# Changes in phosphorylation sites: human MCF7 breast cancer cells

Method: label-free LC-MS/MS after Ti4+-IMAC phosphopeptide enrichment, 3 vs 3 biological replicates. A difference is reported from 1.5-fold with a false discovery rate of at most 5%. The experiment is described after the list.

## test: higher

| gene name | site | accession | protein name | fold change | consistent replicates |
| --- | --- | --- | --- | --- | --- |
| LMO7 | S1593 | Q8WWI1 | LIM domain only protein 7 | 11-fold | 3/3 |
| ARHGAP12 | T231 | Q8IWW6 | Rho GTPase-activating protein 12 | 9.9-fold | 3/3 |
| ARHGEF12 | S22 | Q9NZN5 | Rho guanine nucleotide exchange factor 12 | 9.6-fold | 3/3 |
| CUX1 | S1296 | P39880-6 | Homeobox protein cut-like 1 | 8-fold | 3/3 |
| TAOK2 | S473 | Q9UL54 | Serine/threonine-protein kinase TAO2 | 6.3-fold | 3/3 |
| SAMD4A | S420 | Q9UPU9 | Protein Smaug homolog 1 | 5.4-fold | 3/3 |
| ARFGEF1 | S1079 | Q9Y6D6 | Brefeldin A-inhibited guanine nucleotide-exchange protein 1 | 5.1-fold | 3/3 |
| PLEKHF1 | S227 | Q96S99 | Pleckstrin homology domain-containing family F member 1 | 4.6-fold | 3/3 |
| PREX1 | S436 | Q8TCU6 | Phosphatidylinositol 3,4,5-trisphosphate-dependent Rac exchanger 1 protein | 4.6-fold | 3/3 |
| FARP1 | S427 | Q9Y4F1 | FERM, ARHGEF and pleckstrin domain-containing protein 1 | 4.4-fold | 3/3 |
| PDS5B | S1166 | Q9NTI5 | Sister chromatid cohesion protein PDS5 homolog B | 4.1-fold | 3/3 |
| TRPS1 | S90 | Q9UHF7 | Zinc finger transcription factor Trps1 | 4-fold | 3/3 |
| MAP4K5 | S335 | Q9Y4K4 | Mitogen-activated protein kinase kinase kinase kinase 5 | 3.9-fold | 3/3 |
| LMO7 | S1510 | Q8WWI1 | LIM domain only protein 7 | 3.8-fold | 3/3 |
| RPRD2 | S374 | Q5VT52 | Regulation of nuclear pre-mRNA domain-containing protein 2 | 3.7-fold | 3/3 |
| WDR26 | S121 | Q9H7D7 | WD repeat-containing protein 26 | 3.7-fold | 3/3 |
| PREX1 | S1182 | Q8TCU6 | Phosphatidylinositol 3,4,5-trisphosphate-dependent Rac exchanger 1 protein | 3.5-fold | 3/3 |
| DOCK7 | S439 | Q96N67 | Dedicator of cytokinesis protein 7 | 3.5-fold | 3/3 |
| CMC2 | S59 | Q9NRP2 | COX assembly mitochondrial protein 2 homolog | 3.5-fold | 3/3 |
| IRS2 | S560 | Q9Y4H2 | Insulin receptor substrate 2 | 3.5-fold | 3/3 |
| AKT1 | S124 | P31749 | RAC-alpha serine/threonine-protein kinase | 3.4-fold | 3/3 |
| LPIN3 | S411 | Q9BQK8 | Phosphatidate phosphatase LPIN3 | 3.2-fold | 3/3 |
| SRRM2 | S2407 | Q9UQ35 | Serine/arginine repetitive matrix protein 2 | 3.2-fold | 3/3 |
| OXR1 | S202 | Q8N573 | Oxidation resistance protein 1 | 3.1-fold | 3/3 |
| TMX1 | S247 | Q9H3N1 | Thioredoxin-related transmembrane protein 1 | 3.1-fold | 3/3 |
| OXR1 | S201 | Q8N573 | Oxidation resistance protein 1 | 3.1-fold | 3/3 |
| TRPS1 | S1081 and/or S1085 | Q9UHF7 | Zinc finger transcription factor Trps1 | 3-fold | 3/3 |
| HIRIP3 | S289 and/or S291 | Q9BW71 | HIRA-interacting protein 3 | 3-fold | 3/3 |
| EIF3A | S1188 | Q14152 | Eukaryotic translation initiation factor 3 subunit A | 2.8-fold | 3/3 |
| PALM3 | S375 | A6NDB9 | Paralemmin-3 | 2.8-fold | 3/3 |
| HIRIP3 | S223 | Q9BW71 | HIRA-interacting protein 3 | 2.7-fold | 3/3 |
| SORBS3 | S544 | O60504 | Vinexin | 2.6-fold | 3/3 |
| TCEA1 | S100 | P23193 | Transcription elongation factor A protein 1 | 2.5-fold | 3/3 |
| UBE4B | S105 | O95155 | Ubiquitin conjugation factor E4 B | 2.3-fold | 3/3 |

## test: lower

| gene | site | accession | protein | fold change | consistent replicates |
| --- | --- | --- | --- | --- | --- |
| SP110 | S256 | Q9HB58 | Sp110 nuclear body protein | 8.5-fold | 2/2 |
| SAMHD1 | T592 | Q9Y3Z3 | Deoxynucleoside triphosphate triphosphohydrolase SAMHD1 | 7.9-fold | 3/3 |
| DTX3L | S532 | Q8TDB6 | E3 ubiquitin-protein ligase DTX3L | 7.5-fold | 3/3 |
| SQSTM1 | S332 | Q13501 | Sequestosome-1 | 7.1-fold | 2/2 |
| STAT1 | S727 | P42224 | Signal transducer and activator of transcription 1-alpha/beta | 6.2-fold | 3/3 |
| ADD3 | S681 | Q9UEY8 | Gamma-adducin | 6.1-fold | 3/3 |
| HELZ2 | S585 | Q9BYK8 | 3'-5' exoribonuclease HELZ2 | 5.7-fold | 2/2 |
| RCN2 | T137 | Q14257 | Reticulocalbin-2 | 5.6-fold | 3/3 |
| ADD1 | S358 | P35611 | Alpha-adducin | 5.4-fold | 3/3 |
| GRB10 | S104 | Q13322 | Growth factor receptor-bound protein 10 | 5.4-fold | 3/3 |
| HSPB1 | S15 | P04792 | Heat shock protein beta-1 | 4.9-fold | 3/3 |
| SLC7A5 | S35 | Q01650 | Large neutral amino acids transporter small subunit 1 | 4.8-fold | 2/2 |
| TPD52 | S40 | P55327 | Tumor protein D52 | 4.4-fold | 2/2 |
| RNF213 | S1258 | Q63HN8 | E3 ubiquitin-protein ligase RNF213 | 4.2-fold | 3/3 |
| HSPA9 | S627 | P38646 | Stress-70 protein, mitochondrial | 4.1-fold | 3/3 |
| PNPLA2 | S404 | Q96AD5 | Patatin-like phospholipase domain-containing protein 2 | 3.9-fold | 3/3 |
| EIF3G | S42 | O75821 | Eukaryotic translation initiation factor 3 subunit G | 3.8-fold | 3/3 |
| DPH2 | S488 | Q9BQC3 | 2-(3-amino-3-carboxypropyl)histidine synthase subunit 2 | 3.8-fold | 3/3 |
| USB1 | S36 | Q9BQ65 | U6 snRNA phosphodiesterase 1 | 3.8-fold | 3/3 |
| GREB1 | S1160 | Q4ZG55 | Protein GREB1 | 3.7-fold | 3/3 |
| EIF2S2 | S2 | P20042 | Eukaryotic translation initiation factor 2 subunit 2 | 3.6-fold | 3/3 |
| C1orf226 | S258 | A1L170 | Uncharacterized protein C1orf226 | 3.2-fold | 3/3 |
| SQSTM1 | S24 | Q13501 | Sequestosome-1 | 3.2-fold | 3/3 |
| PML | S518 | P29590 | Protein PML | 3.1-fold | 3/3 |
| KIF13A | S1698 | Q9H1H9 | Kinesin-like protein KIF13A | 3-fold | 3/3 |
| RRP15 | S11 | Q9Y3B9 | RRP15-like protein | 3-fold | 3/3 |
| WRAP53 | S90 | Q9BUR4 | Telomerase Cajal body protein 1 | 2.9-fold | 3/3 |
| TJP1 | S617 | Q07157 | Tight junction protein 1 | 2.9-fold | 3/3 |
| ITPRID2 | S739 | P28290 | Protein ITPRID2 | 2.9-fold | 3/3 |
| SIRT1 | S27 | Q96EB6 | NAD-dependent protein deacetylase sirtuin-1 | 2.8-fold | 3/3 |
| LARP1 | S766 | Q6PKG0 | La-related protein 1 | 2.7-fold | 3/3 |
| BCL2L11 | S87 | O43521 | Bcl-2-like protein 11 | 2.7-fold | 3/3 |
| DDX54 | S75 | Q8TDD1 | ATP-dependent RNA helicase DDX54 | 2.7-fold | 3/3 |
| SLIRP | S102 | Q9GZT3 | SRA stem-loop-interacting RNA-binding protein, mitochondrial | 2.6-fold | 3/3 |
| EIF4EBP1 | T70 | Q13541 | Eukaryotic translation initiation factor 4E-binding protein 1 | 2.6-fold | 3/3 |
| TCOF1 | T914 | Q13428 | Treacle protein | 2.3-fold | 3/3 |

The two groups: long-term oestrogen deprivation (LTED) vs estradiol-supplemented wild type. Long-term oestrogen-deprived (LTED) MCF7 cells were adapted to grow in charcoal-stripped serum without estradiol. They model breast cancer that has become resistant to aromatase inhibitors. The comparison is with parental MCF7 cells grown in full serum with 1 nM estradiol, so the two groups differ in both hormone and serum.

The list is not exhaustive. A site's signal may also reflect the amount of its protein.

A site on GREB1, a classic oestrogen-induced protein, is lower in the deprived cells, as expected once estradiol is removed. Sites on interferon-associated proteins such as STAT1 S727, SP110, DTX3L, HELZ2 and SAMHD1 are also lower. Several Rho-family regulators (ARHGAP12, ARHGEF12, FARP1, PREX1, DOCK7) carry higher phosphorylation.